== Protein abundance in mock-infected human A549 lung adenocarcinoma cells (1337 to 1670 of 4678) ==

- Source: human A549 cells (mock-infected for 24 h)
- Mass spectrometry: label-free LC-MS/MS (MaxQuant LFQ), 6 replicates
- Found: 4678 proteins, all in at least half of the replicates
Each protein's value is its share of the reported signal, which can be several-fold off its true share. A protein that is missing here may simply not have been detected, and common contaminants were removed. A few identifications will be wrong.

rank,gene_name,protein_name,share (ppm),detected_in
1337,CYP24A1,"1,25-dihydroxyvitamin D(3) 24-hydroxylase, mitochondrial",110,6/6
1338,DCTPP1,dCTP pyrophosphatase 1,110,6/6
1339,NDUFB4,NADH dehydrogenase [ubiquinone] 1 beta subcomplex subunit 4,110,6/6
1340,TRMT10C,tRNA methyltransferase 10 homolog C,110,6/6
1341,NDUFA7,NADH dehydrogenase [ubiquinone] 1 alpha subcomplex subunit 7,110,6/6
1342,RRP1B,Ribosomal RNA processing protein 1 homolog B,110,6/6
1343,TM9SF3,Transmembrane 9 superfamily member 3,110,6/6
1344,TBL2,Transducin beta-like protein 2,110,6/6
1345,RHOA,Transforming protein RhoA,110,6/6
1346,MRPL15,Large ribosomal subunit protein uL15m,110,6/6
1347,ZC3H15,Zinc finger CCCH domain-containing protein 15,110,6/6
1348,VPS4B,Vacuolar protein sorting-associated protein 4B,110,6/6
1349,PPME1,Protein phosphatase methylesterase 1,110,6/6
1350,MRE11,Double-strand break repair protein MRE11,110,6/6
1351,PYCR2,Pyrroline-5-carboxylate reductase 2,110,6/6
1352,SART1,U4/U6.U5 tri-snRNP-associated protein 1,110,6/6
1353,PICALM,Phosphatidylinositol-binding clathrin assembly protein,110,6/6
1354,ACOT13,Acyl-coenzyme A thioesterase 13,110,6/6
1355,MANF,Mesencephalic astrocyte-derived neurotrophic factor,110,6/6
1356,POLDIP2,Polymerase delta-interacting protein 2,110,6/6
1357,S100P,Protein S100-P,110,6/6
1358,LAMB1,Laminin subunit beta-1,110,6/6
1359,TIAL1,Nucleolysin TIAR,110,6/6
1360,PPP2CB,Serine/threonine-protein phosphatase 2A catalytic subunit beta isoform,110,6/6
1361,PRPF31,U4/U6 small nuclear ribonucleoprotein Prp31,110,6/6
1362,GSN,Gelsolin,110,6/6
1363,MAT2B,Methionine adenosyltransferase 2 subunit beta,110,6/6
1364,UBXN1,UBX domain-containing protein 1,110,6/6
1365,PDCD10,Programmed cell death protein 10,110,6/6
1366,SMARCC2,SWI/SNF complex subunit SMARCC2,110,6/6
1367,SRP9,Signal recognition particle 9 kDa protein,110,6/6
1368,ALDOC,Fructose-bisphosphate aldolase C,110,6/6
1369,NAXE,NAD(P)H-hydrate epimerase,110,6/6
1370,RFC5,Replication factor C subunit 5,110,6/6
1371,MRPL3,Large ribosomal subunit protein uL3m,110,6/6
1372,GNPDA1,Glucosamine-6-phosphate deaminase 1,110,6/6
1373,PUM3,Pumilio homolog 3,110,6/6
1374,RPL37,Large ribosomal subunit protein eL37,110,6/6
1375,PWP1,Periodic tryptophan protein 1 homolog,110,6/6
1376,SEC16A,Protein transport protein Sec16A,110,6/6
1377,MCCC2,"Methylcrotonoyl-CoA carboxylase beta chain, mitochondrial",110,6/6
1378,TBCD,Tubulin-specific chaperone D,110,6/6
1379,SCFD1,Sec1 family domain-containing protein 1,110,6/6
1380,TUBB2A,Tubulin beta-2A chain,110,6/6
1381,PITPNA,Phosphatidylinositol transfer protein alpha isoform,110,6/6
1382,CPSF3,Cleavage and polyadenylation specificity factor subunit 3,110,6/6
1383,DLAT,"Dihydrolipoyllysine-residue acetyltransferase component of pyruvate dehydrogenase complex, mitochondrial",100,6/6
1384,SON,Protein SON,100,6/6
1385,SH3KBP1,SH3 domain-containing kinase-binding protein 1,100,6/6
1386,BOP1,Ribosome biogenesis protein BOP1,100,6/6
1387,OXSR1,Serine/threonine-protein kinase OSR1,100,6/6
1388,PSMD10,26S proteasome non-ATPase regulatory subunit 10,100,6/6
1389,GFUS,GDP-L-fucose synthase,100,6/6
1390,EEF1E1,Eukaryotic translation elongation factor 1 epsilon-1,100,6/6
1391,RAB18,Ras-related protein Rab-18,100,6/6
1392,THOP1,Thimet oligopeptidase,100,6/6
1393,AK4,"Adenylate kinase 4, mitochondrial",100,6/6
1394,FKBP10,Peptidyl-prolyl cis-trans isomerase FKBP10,100,6/6
1395,TACC2,Transforming acidic coiled-coil-containing protein 2,100,6/6
1396,DMAP1,DNA methyltransferase 1-associated protein 1,100,6/6
1397,LIN7C,Protein lin-7 homolog C,100,6/6
1398,UCHL5,Ubiquitin carboxyl-terminal hydrolase isozyme L5,100,6/6
1399,PCM1,Pericentriolar material 1 protein,100,6/6
1400,CPSF7,Cleavage and polyadenylation specificity factor subunit 7,100,6/6
1401,BCCIP,BRCA2 and CDKN1A-interacting protein,100,6/6
1402,RAB21,Ras-related protein Rab-21,100,6/6
1403,YLPM1,YLP motif-containing protein 1,100,6/6
1404,DHX36,ATP-dependent DNA/RNA helicase DHX36,100,6/6
1405,U2AF1,Splicing factor U2AF 35 kDa subunit,100,6/6
1406,SMU1,WD40 repeat-containing protein SMU1,100,6/6
1407,PAK4,Serine/threonine-protein kinase PAK 4,100,6/6
1408,NEMF,Ribosome quality control complex subunit NEMF,100,6/6
1409,IK,Protein Red,100,6/6
1410,SLC25A1,"Tricarboxylate transport protein, mitochondrial",100,6/6
1411,KIF23,Kinesin-like protein KIF23,100,6/6
1412,NT5C2,Cytosolic purine 5'-nucleotidase,100,6/6
1413,TOMM20,Mitochondrial import receptor subunit TOM20 homolog,100,6/6
1414,STK24,Serine/threonine-protein kinase 24,100,6/6
1415,AHCYL1,S-adenosylhomocysteine hydrolase-like protein 1,100,6/6
1416,RAB1B,Ras-related protein Rab-1B,100,6/6
1417,EFL1,Elongation factor-like GTPase 1,100,6/6
1418,COPS6,COP9 signalosome complex subunit 6,100,6/6
1419,PSMF1,Proteasome inhibitor PI31 subunit,100,6/6
1420,TXNDC12,Thioredoxin domain-containing protein 12,100,6/6
1421,AARSD1,Alanyl-tRNA editing protein Aarsd1,100,6/6
1422,SMCHD1,Structural maintenance of chromosomes flexible hinge domain-containing protein 1,100,6/6
1423,VBP1,Prefoldin subunit 3,100,6/6
1424,SMS,Spermine synthase,100,6/6
1425,CTBP1,C-terminal-binding protein 1,100,6/6
1426,LYPLA1,Acyl-protein thioesterase 1,99,6/6
1427,ATP5PF,"ATP synthase peripheral stalk subunit F6, mitochondrial",99,6/6
1428,LBR,Delta(14)-sterol reductase LBR,99,6/6
1429,PTBP3,Polypyrimidine tract-binding protein 3,99,6/6
1430,ACTL6A,Actin-like protein 6A,99,6/6
1431,LARP4,La-related protein 4,99,6/6
1432,KIF2A,Kinesin-like protein KIF2A,99,6/6
1433,TRIP12,E3 ubiquitin-protein ligase TRIP12,98,6/6
1434,POLDIP3,Polymerase delta-interacting protein 3,98,6/6
1435,SCCPDH,Saccharopine dehydrogenase-like oxidoreductase,98,6/6
1436,UBQLN1,Ubiquilin-1,98,6/6
1437,CYB5R3,NADH-cytochrome b5 reductase 3,98,6/6
1438,SEPTIN10,Septin-10,98,6/6
1439,HTATSF1,17S U2 SnRNP complex component HTATSF1,98,6/6
1440,NOB1,RNA-binding protein NOB1,97,6/6
1441,GATAD2A,Transcriptional repressor p66-alpha,97,6/6
1442,RAB27B,Ras-related protein Rab-27B,97,6/6
1443,BYSL,Bystin,97,6/6
1444,RAB35,Ras-related protein Rab-35,97,6/6
1445,HMOX2,Heme oxygenase 2,97,6/6
1446,CISD1,CDGSH iron-sulfur domain-containing protein 1,97,6/6
1447,UBE2M,NEDD8-conjugating enzyme Ubc12,97,6/6
1448,RAB3GAP1,Rab3 GTPase-activating protein catalytic subunit,96,6/6
1449,PAPSS2,Bifunctional 3'-phosphoadenosine 5'-phosphosulfate synthase 2,96,6/6
1450,MACROH2A2,Core histone macro-H2A.2,96,6/6
1451,NUP62,Nuclear pore glycoprotein p62,96,6/6
1452,CYP4F11,Cytochrome P450 4F11,96,6/6
1453,UACA,Uveal autoantigen with coiled-coil domains and ankyrin repeats,96,6/6
1454,POLR2E,"DNA-directed RNA polymerases I, II, and III subunit RPABC1",96,6/6
1455,CEMIP2,Cell surface hyaluronidase CEMIP2,96,6/6
1456,CLPTM1,Putative lipid scramblase CLPTM1,95,6/6
1457,HOOK3,Protein Hook homolog 3,95,6/6
1458,COASY,Bifunctional coenzyme A synthase,95,6/6
1459,YKT6,Synaptobrevin homolog YKT6,95,6/6
1460,PABPN1/BCL2L2,Polyadenylate-binding protein 2,95,6/6
1461,HELLS,Lymphoid-specific helicase,95,6/6
1462,FAM50A,Protein FAM50A,95,6/6
1463,NDUFA4,Cytochrome c oxidase subunit NDUFA4,95,6/6
1464,DHFR,Dihydrofolate reductase,95,6/6
1465,WDHD1,WD repeat and HMG-box DNA-binding protein 1,95,6/6
1466,FTH1,Ferritin heavy chain,94,6/6
1467,BIRC6,Dual E2 ubiquitin-conjugating enzyme/E3 ubiquitin-protein ligase BIRC6,94,6/6
1468,EXOC4,Exocyst complex component 4,94,6/6
1469,MRPL11,Large ribosomal subunit protein uL11m,94,6/6
1470,MYH14,Myosin-14,94,6/6
1471,ABCD3,ATP-binding cassette sub-family D member 3,94,6/6
1472,OCIAD1,OCIA domain-containing protein 1,94,6/6
1473,RBM12,RNA-binding protein 12,94,6/6
1474,TRMT6,tRNA (adenine(58)-N(1))-methyltransferase non-catalytic subunit TRM6,94,6/6
1475,SF3B6,Splicing factor 3B subunit 6,94,6/6
1476,SHMT1,"Serine hydroxymethyltransferase, cytosolic",94,6/6
1477,SCO1,"Protein SCO1 homolog, mitochondrial",94,6/6
1478,CHMP2A,Charged multivesicular body protein 2a,94,6/6
1479,PRPS2,Ribose-phosphate pyrophosphokinase 2,93,6/6
1480,DDX39A,ATP-dependent RNA helicase DDX39A,93,6/6
1481,UQCRB,Cytochrome b-c1 complex subunit 7,93,6/6
1482,UTP18,U3 small nucleolar RNA-associated protein 18 homolog,93,6/6
1483,WDR36,WD repeat-containing protein 36,93,6/6
1484,FN3KRP,Ketosamine-3-kinase,93,6/6
1485,RTN3,Reticulon-3,93,6/6
1486,GGH,Gamma-glutamyl hydrolase,93,6/6
1487,NAA25,"N-alpha-acetyltransferase 25, NatB auxiliary subunit",93,6/6
1488,AAK1,AP2-associated protein kinase 1,93,6/6
1489,CFL2,Cofilin-2,93,6/6
1490,IGBP1,Immunoglobulin-binding protein 1,93,6/6
1491,TFG,Protein TFG,93,6/6
1492,OSBP,Oxysterol-binding protein 1,93,6/6
1493,RBBP4,Histone-binding protein RBBP4,93,6/6
1494,ERLIN2,Erlin-2,93,6/6
1495,KIF11,Kinesin-like protein KIF11,92,6/6
1496,MRPL39,Large ribosomal subunit protein mL39,92,6/6
1497,MRPS7,Small ribosomal subunit protein uS7m,92,6/6
1498,PDXDC1,Pyridoxal-dependent decarboxylase domain-containing protein 1,92,6/6
1499,MRPL37,Large ribosomal subunit protein mL37,92,6/6
1500,METAP1,Methionine aminopeptidase 1,91,6/6
1501,EIF2B4,Translation initiation factor eIF2B subunit delta,91,6/6
1502,NCOR2,Nuclear receptor corepressor 2,91,6/6
1503,SH3BGRL3,SH3 domain-binding glutamic acid-rich-like protein 3,91,6/6
1504,ZC3HAV1L,Zinc finger CCCH-type antiviral protein 1-like,91,6/6
1505,DNAJC2,DnaJ homolog subfamily C member 2,91,6/6
1506,PPP3CA,Protein phosphatase 3 catalytic subunit alpha,91,6/6
1507,PTPN1,Tyrosine-protein phosphatase non-receptor type 1,91,6/6
1508,ILKAP,Integrin-linked kinase-associated serine/threonine phosphatase 2C,91,6/6
1509,ETHE1,"Persulfide dioxygenase ETHE1, mitochondrial",91,6/6
1510,MRPS5,Small ribosomal subunit protein uS5m,91,6/6
1511,ENO2,Gamma-enolase,90,6/6
1512,UBE2S,Ubiquitin-conjugating enzyme E2 S,90,6/6
1513,IDI1,Isopentenyl-diphosphate Delta-isomerase 1,90,6/6
1514,CCDC86,Coiled-coil domain-containing protein 86,90,6/6
1515,NDUFB6,NADH dehydrogenase [ubiquinone] 1 beta subcomplex subunit 6,90,6/6
1516,CPSF6,Cleavage and polyadenylation specificity factor subunit 6,90,6/6
1517,QDPR,Dihydropteridine reductase,90,6/6
1518,PPIF,"Peptidyl-prolyl cis-trans isomerase F, mitochondrial",90,6/6
1519,VMA22,Vacuolar ATPase assembly protein VMA22,89,5/6
1520,PLPBP,Pyridoxal phosphate homeostasis protein,89,6/6
1521,PTGES2,Prostaglandin E synthase 2,89,6/6
1522,PCK2,"Phosphoenolpyruvate carboxykinase [GTP], mitochondrial",89,6/6
1523,CD2AP,CD2-associated protein,89,6/6
1524,PITPNB,Phosphatidylinositol transfer protein beta isoform,89,6/6
1525,DYNLRB1,Dynein light chain roadblock-type 1,89,6/6
1526,ZNF207,BUB3-interacting and GLEBS motif-containing protein ZNF207,89,6/6
1527,EIF6,Eukaryotic translation initiation factor 6,88,6/6
1528,GALNT2,Polypeptide N-acetylgalactosaminyltransferase 2,88,6/6
1529,UBE2C,Ubiquitin-conjugating enzyme E2 C,88,6/6
1530,GNL2,Nucleolar GTP-binding protein 2,88,6/6
1531,HEXB,Beta-hexosaminidase subunit beta,88,6/6
1532,C9orf78,Splicing factor C9orf78,88,6/6
1533,KLC2,Kinesin light chain 2,88,6/6
1534,NDUFA12,NADH dehydrogenase [ubiquinone] 1 alpha subcomplex subunit 12,88,6/6
1535,NCLN,BOS complex subunit NCLN,88,6/6
1536,TUBG1/TUBG2,Tubulin gamma-1 chain,88,6/6
1537,PRPSAP1,Phosphoribosyl pyrophosphate synthase-associated protein 1,88,6/6
1538,FTL,Ferritin light chain,88,6/6
1539,CTSB,Cathepsin B,88,6/6
1540,TEX10,Testis-expressed protein 10,88,6/6
1541,UFM1,Ubiquitin-fold modifier 1,88,6/6
1542,UFL1,E3 UFM1-protein ligase 1,88,6/6
1543,SEC63,Translocation protein SEC63 homolog,88,6/6
1544,CSTF3,Cleavage stimulation factor subunit 3,88,6/6
1545,ANKLE2,Ankyrin repeat and LEM domain-containing protein 2,87,6/6
1546,USP15,Ubiquitin carboxyl-terminal hydrolase 15,87,6/6
1547,PPP6C,Serine/threonine-protein phosphatase 6 catalytic subunit,87,6/6
1548,CPT1A,"Carnitine O-palmitoyltransferase 1, liver isoform",87,6/6
1549,COMT,Catechol O-methyltransferase,87,6/6
1550,AIP,AH receptor-interacting protein,87,6/6
1551,XPO5,Exportin-5,87,6/6
1552,PNO1,RNA-binding protein PNO1,87,6/6
1553,CDC42,Cell division control protein 42 homolog,87,6/6
1554,NUP88,Nuclear pore complex protein Nup88,87,6/6
1555,NKRF,NF-kappa-B-repressing factor,87,6/6
1556,SDCBP,Syntenin-1,87,6/6
1557,MEMO1,Protein MEMO1,87,6/6
1558,PRPF3,U4/U6 small nuclear ribonucleoprotein Prp3,87,6/6
1559,MRPL16,Large ribosomal subunit protein uL16m,86,6/6
1560,CKS1B,Cyclin-dependent kinases regulatory subunit 1,86,6/6
1561,HECTD1,E3 ubiquitin-protein ligase HECTD1,86,6/6
1562,GNE,Bifunctional UDP-N-acetylglucosamine 2-epimerase/N-acetylmannosamine kinase,86,6/6
1563,IL18,Interleukin-18,86,6/6
1564,SCRN1,Secernin-1,86,6/6
1565,RPAP3,RNA polymerase II-associated protein 3,86,6/6
1566,CELF1,CUGBP Elav-like family member 1,86,6/6
1567,LIG3,DNA ligase 3,86,6/6
1568,RFC4,Replication factor C subunit 4,85,6/6
1569,ATP6V1C1,V-type proton ATPase subunit C 1,85,6/6
1570,TMEM214,Transmembrane protein 214,85,6/6
1571,ZC3H14,Zinc finger CCCH domain-containing protein 14,85,6/6
1572,HK1,Hexokinase-1,85,6/6
1573,ARL6IP5,PRA1 family protein 3,85,6/6
1574,HSD17B11,Estradiol 17-beta-dehydrogenase 11,85,6/6
1575,SETD3,Actin-histidine N-methyltransferase,85,6/6
1576,RNF20,E3 ubiquitin-protein ligase BRE1A,84,6/6
1577,ANP32E,Acidic leucine-rich nuclear phosphoprotein 32 family member E,84,6/6
1578,COLGALT1,Procollagen galactosyltransferase 1,84,6/6
1579,CIRBP,Cold-inducible RNA-binding protein,84,6/6
1580,SNRPE,Small nuclear ribonucleoprotein E,84,6/6
1581,DNAAF5,Dynein axonemal assembly factor 5,84,6/6
1582,KDM3B,Lysine-specific demethylase 3B,84,6/6
1583,PCBP2,Poly(rC)-binding protein 2,84,6/6
1584,BROX,BRO1 domain-containing protein BROX,84,6/6
1585,NUP85,Nuclear pore complex protein Nup85,84,6/6
1586,NEDD4,E3 ubiquitin-protein ligase NEDD4,84,6/6
1587,HLTF,Helicase-like transcription factor,84,6/6
1588,CHTOP,Chromatin target of PRMT1 protein,83,6/6
1589,TK1,"Thymidine kinase, cytosolic",83,6/6
1590,ABI1,Abl interactor 1,83,6/6
1591,HSPA4L,Heat shock 70 kDa protein 4L,83,6/6
1592,PDS5B,Sister chromatid cohesion protein PDS5 homolog B,83,6/6
1593,TPX2,Targeting protein for Xklp2,83,6/6
1594,EIF2B1,Translation initiation factor eIF2B subunit alpha,83,6/6
1595,TOR1AIP2,Torsin-1A-interacting protein 2,83,6/6
1596,TRA2A,Transformer-2 protein homolog alpha,83,6/6
1597,UBE2O,(E3-independent) E2 ubiquitin-conjugating enzyme,83,6/6
1598,GOLGA4,Golgin subfamily A member 4,83,6/6
1599,SOD2,"Superoxide dismutase [Mn], mitochondrial",83,6/6
1600,SEC22B,Vesicle-trafficking protein SEC22b,83,6/6
1601,MTPN,Myotrophin,83,6/6
1602,CAB39,Calcium-binding protein 39,83,6/6
1603,QNG1,Queuosine 5'-phosphate N-glycosylase/hydrolase,82,6/6
1604,PTCD3,Small ribosomal subunit protein mS39,82,6/6
1605,NXF1,Nuclear RNA export factor 1,82,6/6
1606,RAB34,Ras-related protein Rab-34,82,6/6
1607,TIPRL,TIP41-like protein,82,6/6
1608,COX6B1,Cytochrome c oxidase subunit 6B1,82,6/6
1609,DOCK5,Dedicator of cytokinesis protein 5,82,6/6
1610,TNPO3,Transportin-3,82,6/6
1611,GTF3C1,General transcription factor 3C polypeptide 1,82,6/6
1612,PRPF4,U4/U6 small nuclear ribonucleoprotein Prp4,81,6/6
1613,SERPINB9,Serpin B9,81,6/6
1614,NUFIP2,FMR1-interacting protein NUFIP2,81,6/6
1615,TIMM44,Mitochondrial import inner membrane translocase subunit TIM44,81,6/6
1616,SEH1L,Nucleoporin SEH1,81,6/6
1617,WDR82,WD repeat-containing protein 82,81,6/6
1618,DNAJB11,DnaJ homolog subfamily B member 11,81,6/6
1619,EHBP1,EH domain-binding protein 1,81,6/6
1620,GTF2F2,General transcription factor IIF subunit 2,81,6/6
1621,MRPS26,Small ribosomal subunit protein mS26,81,6/6
1622,PYM1,Partner of Y14 and mago,81,6/6
1623,SIPA1L3,Signal-induced proliferation-associated 1-like protein 3,81,6/6
1624,NOL6,Nucleolar protein 6,81,6/6
1625,DTD1,D-aminoacyl-tRNA deacylase 1,81,6/6
1626,RANBP3,Ran-binding protein 3,81,6/6
1627,AASDHPPT,L-aminoadipate-semialdehyde dehydrogenase-phosphopantetheinyl transferase,81,6/6
1628,NHLRC2,NHL repeat-containing protein 2,81,6/6
1629,PTK2,Focal adhesion kinase 1,81,6/6
1630,FBXO22,F-box only protein 22,81,6/6
1631,SLC27A2,Long-chain fatty acid transport protein 2,80,6/6
1632,TRNT1,"CCA tRNA nucleotidyltransferase 1, mitochondrial",80,6/6
1633,ATOX1,Copper transport protein ATOX1,80,6/6
1634,CDC42BPB,Serine/threonine-protein kinase MRCK beta,80,6/6
1635,PMVK,Phosphomevalonate kinase,80,6/6
1636,TMX3,Protein disulfide-isomerase TMX3,80,6/6
1637,PTPN12,Tyrosine-protein phosphatase non-receptor type 12,80,6/6
1638,POLR1E,DNA-directed RNA polymerase I subunit RPA49,80,6/6
1639,CTBP2,C-terminal-binding protein 2,80,6/6
1640,NDUFB9,NADH dehydrogenase [ubiquinone] 1 beta subcomplex subunit 9,80,6/6
1641,NCBP1,Nuclear cap-binding protein subunit 1,80,6/6
1642,DDX47,Probable ATP-dependent RNA helicase DDX47,80,6/6
1643,RNPS1,RNA-binding protein with serine-rich domain 1,80,6/6
1644,TRIM47,E3 ubiquitin-protein ligase TRIM47,79,6/6
1645,SCRIB,Protein scribble homolog,79,6/6
1646,CPPED1,Serine/threonine-protein phosphatase CPPED1,79,6/6
1647,ARL3,ADP-ribosylation factor-like protein 3,79,6/6
1648,CSNK2B,Casein kinase II subunit beta,79,6/6
1649,SWAP70,Switch-associated protein 70,79,6/6
1650,AHCTF1,Protein ELYS,79,6/6
1651,ATP5MK,"ATP synthase F(0) complex subunit k, mitochondrial",79,6/6
1652,PFKFB3,"6-phosphofructo-2-kinase/fructose-2,6-bisphosphatase 3",79,6/6
1653,WDR3,WD repeat-containing protein 3,79,6/6
1654,OXA1L,Mitochondrial inner membrane protein OXA1L,79,6/6
1655,SMG6,Telomerase-binding protein EST1A,79,6/6
1656,ADRM1,Proteasomal ubiquitin receptor ADRM1,79,6/6
1657,FIS1,Mitochondrial fission 1 protein,79,6/6
1658,RCC1,Regulator of chromosome condensation,79,6/6
1659,CAMK2D,Calcium/calmodulin-dependent protein kinase type II subunit delta,79,6/6
1660,CDK2,Cyclin-dependent kinase 2,79,6/6
1661,PGP,Glycerol-3-phosphate phosphatase,79,6/6
1662,TIMM23,Mitochondrial import inner membrane translocase subunit Tim23,78,6/6
1663,NDUFAF2,NADH dehydrogenase [ubiquinone] 1 alpha subcomplex assembly factor 2,78,6/6
1664,LANCL1,Glutathione S-transferase LANCL1,78,6/6
1665,KGD4,Alpha-ketoglutarate dehydrogenase component 4,78,6/6
1666,DIMT1,Dimethyladenosine transferase,78,6/6
1667,LMCD1,LIM and cysteine-rich domains protein 1,78,6/6
1668,MED14,Mediator of RNA polymerase II transcription subunit 14,78,6/6
1669,ATP5F1D,"ATP synthase F(1) complex subunit delta, mitochondrial",78,6/6
1670,SRI,Sorcin,78,6/6